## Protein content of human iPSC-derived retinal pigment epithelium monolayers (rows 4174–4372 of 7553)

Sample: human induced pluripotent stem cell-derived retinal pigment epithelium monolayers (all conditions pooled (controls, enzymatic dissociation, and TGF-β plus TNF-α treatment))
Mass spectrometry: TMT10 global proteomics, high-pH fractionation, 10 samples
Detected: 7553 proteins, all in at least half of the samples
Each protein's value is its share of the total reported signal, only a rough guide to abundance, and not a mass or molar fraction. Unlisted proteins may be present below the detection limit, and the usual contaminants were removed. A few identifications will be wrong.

CHCHD2/CHCHD2P9, Coiled-coil-helix-coiled-coil-helix domain-containing protein 2; 37 ppm
BRI3BP, BRI3-binding protein; 37 ppm
MID1, E3 ubiquitin-protein ligase Midline-1; 37 ppm
LYST, Lysosomal-trafficking regulator; 37 ppm
ZHX2, Zinc fingers and homeoboxes protein 2; 37 ppm
SMPD4, Sphingomyelin phosphodiesterase 4; 37 ppm
UTP4, U3 small nucleolar RNA-associated protein 4 homolog; 37 ppm
COA3, Cytochrome c oxidase assembly factor 3 homolog, mitochondrial; 37 ppm
RBPJ, Recombining binding protein suppressor of hairless; 37 ppm
UBA5, Ubiquitin-like modifier-activating enzyme 5; 37 ppm
MCM5, DNA replication licensing factor MCM5; 37 ppm
PARP4, Protein mono-ADP-ribosyltransferase PARP4; 37 ppm
RRAGA, Ras-related GTP-binding protein A; 37 ppm
MLH1, DNA mismatch repair protein Mlh1; 37 ppm
PTCD1, Pentatricopeptide repeat-containing protein 1, mitochondrial; 37 ppm
MRPL40, Large ribosomal subunit protein mL40; 37 ppm
CLCN7, H(+)/Cl(-) exchange transporter 7; 37 ppm
ELFN1, Protein ELFN1; 37 ppm
ISCA2, Iron-sulfur cluster assembly 2 homolog, mitochondrial; 37 ppm
ZBTB34, Zinc finger and BTB domain-containing protein 34; 37 ppm
FCSK, L-fucose kinase; 37 ppm
MTHFR, Methylenetetrahydrofolate reductase (NADPH); 37 ppm
PAIP2, Polyadenylate-binding protein-interacting protein 2; 37 ppm
IRF9, Interferon regulatory factor 9; 37 ppm
TRMT5, tRNA (guanine(37)-N(1))-methyltransferase; 37 ppm
VEPH1, Ventricular zone-expressed PH domain-containing protein homolog 1; 37 ppm
CDK17, Cyclin-dependent kinase 17; 37 ppm
CEP170B, Centrosomal protein of 170 kDa protein B; 37 ppm
TBL3, Transducin beta-like protein 3; 37 ppm
GEMIN4, Gem-associated protein 4; 37 ppm
OSGEP, tRNA N6-adenosine threonylcarbamoyltransferase; 37 ppm
STX6, Syntaxin-6; 37 ppm
PPP2R5C, Serine/threonine-protein phosphatase 2A 56 kDa regulatory subunit gamma isoform; 37 ppm
VAV2, Guanine nucleotide exchange factor VAV2; 37 ppm
NUB1, NEDD8 ultimate buster 1; 37 ppm
ARID5B, AT-rich interactive domain-containing protein 5B; 37 ppm
ZNF532, Zinc finger protein 532; 37 ppm
FBLL1, RNA 2'-O-methyltransferase FBLL1; 36 ppm
COX7A2L, Cytochrome c oxidase subunit 7A2-like, mitochondrial; 36 ppm
ATPAF1, ATP synthase mitochondrial F1 complex assembly factor 1; 36 ppm
CKM, Creatine kinase M-type; 36 ppm
XRN1, 5'-3' exoribonuclease 1; 36 ppm
GTF2B, Transcription initiation factor IIB; 36 ppm
TPPP, Tubulin polymerization-promoting protein; 36 ppm
BCL9, B-cell CLL/lymphoma 9 protein; 36 ppm
SURF4, Surfeit locus protein 4; 36 ppm
TM7SF3, Transmembrane 7 superfamily member 3; 36 ppm
UBE2Q1, Ubiquitin-conjugating enzyme E2 Q1; 36 ppm
RFC5, Replication factor C subunit 5; 36 ppm
C8orf82, UPF0598 protein C8orf82; 36 ppm
SNX25, Sorting nexin-25; 36 ppm
PCDHGB6, Protocadherin gamma-B6; 36 ppm
RBSN, Rabenosyn-5; 36 ppm
NQO1, NAD(P)H dehydrogenase [quinone] 1; 36 ppm
VPS50, Syndetin; 36 ppm
MRPL47, Large ribosomal subunit protein uL29m; 36 ppm
RAI1, Retinoic acid-induced protein 1; 36 ppm
NDRG3, Protein NDRG3; 36 ppm
CD47, Leukocyte surface antigen CD47; 36 ppm
FOLR1, Folate receptor alpha; 36 ppm
PPAN, Suppressor of SWI4 1 homolog; 36 ppm
C11orf68, UPF0696 protein C11orf68; 36 ppm
RAPH1, Ras-associated and pleckstrin homology domains-containing protein 1; 36 ppm
XPC, DNA repair protein complementing XP-C cells; 36 ppm
RWDD1, RWD domain-containing protein 1; 36 ppm
B3GAT3, Galactosylgalactosylxylosylprotein 3-beta-glucuronosyltransferase 3; 36 ppm
DAD1, Dolichyl-diphosphooligosaccharide--protein glycosyltransferase subunit DAD1; 36 ppm
IGSF9B, Protein turtle homolog B; 36 ppm
ADAM17, Disintegrin and metalloproteinase domain-containing protein 17; 36 ppm
TRMT6, tRNA (adenine(58)-N(1))-methyltransferase non-catalytic subunit TRM6; 36 ppm
GPD1, Glycerol-3-phosphate dehydrogenase [NAD(+)], cytoplasmic; 36 ppm
FARP2, FERM, ARHGEF and pleckstrin domain-containing protein 2; 36 ppm
EMC7, Endoplasmic reticulum membrane protein complex subunit 7; 36 ppm
GSPT2, Eukaryotic peptide chain release factor GTP-binding subunit ERF3B; 36 ppm
CC2D1B, Coiled-coil and C2 domain-containing protein 1B; 36 ppm
RRP9, U3 small nucleolar RNA-interacting protein 2; 36 ppm
NBEAL1, Neurobeachin-like protein 1; 36 ppm
FLAD1, FAD synthase; 36 ppm
UCK1, Uridine-cytidine kinase 1; 36 ppm
PTBP3, Polypyrimidine tract-binding protein 3; 36 ppm
TBC1D17, TBC1 domain family member 17; 36 ppm
ARHGEF40, Rho guanine nucleotide exchange factor 40; 36 ppm
ZBTB7A, Zinc finger and BTB domain-containing protein 7A; 36 ppm
METTL26, Methyltransferase-like 26; 36 ppm
ETHE1, Persulfide dioxygenase ETHE1, mitochondrial; 36 ppm
HYI, Putative hydroxypyruvate isomerase; 36 ppm
VPS41, Vacuolar protein sorting-associated protein 41 homolog; 36 ppm
MFSD10, Major facilitator superfamily domain-containing protein 10; 36 ppm
KRR1, KRR1 small subunit processome component homolog; 35 ppm
ZNF629, Zinc finger protein 629; 35 ppm
SIK2, Serine/threonine-protein kinase SIK2; 35 ppm
RNF123, E3 ubiquitin-protein ligase RNF123; 35 ppm
ATP5MJ, ATP synthase F(0) complex subunit j, mitochondrial; 35 ppm
STARD3NL, STARD3 N-terminal-like protein; 35 ppm
TSPAN11, Tetraspanin-11; 35 ppm
ERBB2, Receptor tyrosine-protein kinase erbB-2; 35 ppm
MYL11, Myosin regulatory light chain 11; 35 ppm
NOL9, Polynucleotide 5'-hydroxyl-kinase NOL9; 35 ppm
HSPA13, Heat shock 70 kDa protein 13; 35 ppm
COL8A2, Collagen alpha-2(VIII) chain; 35 ppm
IFT70A/IFT70B, Intraflagellar transport protein 70A; 35 ppm
SNRPC, U1 small nuclear ribonucleoprotein C; 35 ppm
MAD2L1, Mitotic spindle assembly checkpoint protein MAD2A; 35 ppm
NUP58, Nucleoporin p58/p45; 35 ppm
ABHD4, (Lyso)-N-acylphosphatidylethanolamine lipase; 35 ppm
ELAC2, Zinc phosphodiesterase ELAC protein 2; 35 ppm
KPNA4, Importin subunit alpha-3; 35 ppm
AUP1, Lipid droplet-regulating VLDL assembly factor AUP1; 35 ppm
ENY2, Transcription and mRNA export factor ENY2; 35 ppm
ASAP2, Arf-GAP with SH3 domain, ANK repeat and PH domain-containing protein 2; 35 ppm
UQCC6, Ubiquinol-cytochrome c reductase complex assembly factor 6; 35 ppm
EDIL3, EGF-like repeat and discoidin I-like domain-containing protein 3; 35 ppm
STARD7, StAR-related lipid transfer protein 7, mitochondrial; 35 ppm
IPO8, Importin-8; 35 ppm
PDLIM2, PDZ and LIM domain protein 2; 35 ppm
MFAP4, Microfibril-associated glycoprotein 4; 35 ppm
RABL2B/RABL2A, Rab-like protein 2B; 35 ppm
MTMR10, Myotubularin-related protein 10; 35 ppm
RCOR3, REST corepressor 3; 35 ppm
PPM1F, Protein phosphatase 1F; 35 ppm
R3HDM1, R3H domain-containing protein 1; 35 ppm
GNAI1, Guanine nucleotide-binding protein G(i) subunit alpha-1; 35 ppm
PDCL3, Phosducin-like protein 3; 35 ppm
LRATD1, Protein LRATD1; 35 ppm
RRP15, RRP15-like protein; 35 ppm
RNF114, E3 ubiquitin-protein ligase RNF114; 35 ppm
RXRB, Retinoic acid receptor RXR-beta; 35 ppm
RNF14, E3 ubiquitin-protein ligase RNF14; 35 ppm
TRAPPC11, Trafficking protein particle complex subunit 11; 35 ppm
D2HGDH, D-2-hydroxyglutarate dehydrogenase, mitochondrial; 35 ppm
NIFK, MKI67 FHA domain-interacting nucleolar phosphoprotein; 35 ppm
MBD1, Methyl-CpG-binding domain protein 1; 35 ppm
PAG1, Phosphoprotein associated with glycosphingolipid-enriched microdomains 1; 35 ppm
SH3BP4, SH3 domain-binding protein 4; 35 ppm
WDR33, pre-mRNA 3' end processing protein WDR33; 35 ppm
CNOT2, CCR4-NOT transcription complex subunit 2; 35 ppm
COMMD5, COMM domain-containing protein 5; 35 ppm
NDEL1, Nuclear distribution protein nudE-like 1; 34 ppm
RAB33B, Ras-related protein Rab-33B; 34 ppm
OSBPL3, Oxysterol-binding protein-related protein 3; 34 ppm
LXN, Latexin; 34 ppm
BMP7, Bone morphogenetic protein 7; 34 ppm
BROX, BRO1 domain-containing protein BROX; 34 ppm
FNDC3B, Fibronectin type III domain-containing protein 3B; 34 ppm
LRRC4B, Leucine-rich repeat-containing protein 4B; 34 ppm
TRIM26, Tripartite motif-containing protein 26; 34 ppm
NDUFA12, NADH dehydrogenase [ubiquinone] 1 alpha subcomplex subunit 12; 34 ppm
DHX38, Pre-mRNA-splicing factor ATP-dependent RNA helicase PRP16; 34 ppm
GPS2, G protein pathway suppressor 2; 34 ppm
TIMM8B, Mitochondrial import inner membrane translocase subunit Tim8 B; 34 ppm
MYL9, Myosin regulatory light polypeptide 9; 34 ppm
UBQLN2, Ubiquilin-2; 34 ppm
EXOSC6, Exosome complex component MTR3; 34 ppm
FAM83G, Protein FAM83G; 34 ppm
MRPS7, Small ribosomal subunit protein uS7m; 34 ppm
CLEC16A, Protein CLEC16A; 34 ppm
GOLPH3L, Golgi phosphoprotein 3-like; 34 ppm
FBLN1, Fibulin-1; 34 ppm
RAB9A, Ras-related protein Rab-9A; 34 ppm
RRP1, Ribosomal RNA processing protein 1 homolog A; 34 ppm
FBXW11, F-box/WD repeat-containing protein 11; 34 ppm
BLOC1S1, Biogenesis of lysosome-related organelles complex 1 subunit 1; 34 ppm
NANOS1, Nanos homolog 1; 34 ppm
GLMN, Glomulin; 34 ppm
TCEAL3/TCEAL6/TCEAL5, Transcription elongation factor A protein-like 3; 34 ppm
CD2BP2, CD2 antigen cytoplasmic tail-binding protein 2; 34 ppm
PROSER2, Proline and serine-rich protein 2; 34 ppm
DAXX, Death domain-associated protein 6; 34 ppm
ASF1A, Histone chaperone ASF1A; 34 ppm
RBCK1, RanBP-type and C3HC4-type zinc finger-containing protein 1; 34 ppm
SHFL, Shiftless antiviral inhibitor of ribosomal frameshifting protein; 34 ppm
FGD1, FYVE, RhoGEF and PH domain-containing protein 1; 34 ppm
HDAC3, Histone deacetylase 3; 34 ppm
MPZL1, Myelin protein zero-like protein 1; 34 ppm
ATP6AP2, Renin receptor; 34 ppm
RIPOR1, Rho family-interacting cell polarization regulator 1; 34 ppm
RPS14, Small ribosomal subunit protein uS11; 34 ppm
FOS, Protein c-Fos; 34 ppm
MRPL3, Large ribosomal subunit protein uL3m; 34 ppm
CYBC1, Cytochrome b-245 chaperone 1; 34 ppm
LIG1, DNA ligase 1; 34 ppm
THEM6, Protein THEM6; 34 ppm
NUP43, Nucleoporin Nup43; 34 ppm
RPL38, Large ribosomal subunit protein eL38; 34 ppm
SSH2, Protein phosphatase Slingshot homolog 2; 34 ppm
GK/GK3, Glycerol kinase; 34 ppm
SORBS1, Sorbin and SH3 domain-containing protein 1; 34 ppm
SDCCAG8, Serologically defined colon cancer antigen 8; 34 ppm
CASP2, Caspase-2; 34 ppm
MRPL15, Large ribosomal subunit protein uL15m; 34 ppm
TMEM11, Transmembrane protein 11, mitochondrial; 34 ppm
SULT1C2, Sulfotransferase 1C2; 34 ppm
MED17, Mediator of RNA polymerase II transcription subunit 17; 34 ppm
HGH1, Protein HGH1 homolog; 34 ppm
CEP250, Centrosome-associated protein CEP250; 34 ppm
PEX1, Peroxisomal ATPase PEX1; 33 ppm
CAND2, Cullin-associated NEDD8-dissociated protein 2; 33 ppm
MLST8, Target of rapamycin complex subunit LST8; 33 ppm
MRPL50, Large ribosomal subunit protein mL50; 33 ppm